**LOC100761465 (Cytochrome c oxidase assembly factor 3), Cricetulus griseus**

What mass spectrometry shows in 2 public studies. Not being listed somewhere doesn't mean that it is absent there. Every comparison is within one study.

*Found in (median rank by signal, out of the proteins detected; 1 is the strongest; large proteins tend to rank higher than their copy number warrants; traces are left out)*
CHO-K1 cells — #2100 of 5000 (2 studies, 1600 to 2500)
CHO-K1GS cells — #2300 of 4700 (1 study)

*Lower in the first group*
stationary phase (168 h) vs exponential growth phase (96 h) [non-antibody-producing CHO-K1GS cells grown in shake-flask culture]: 1.9x (n=4)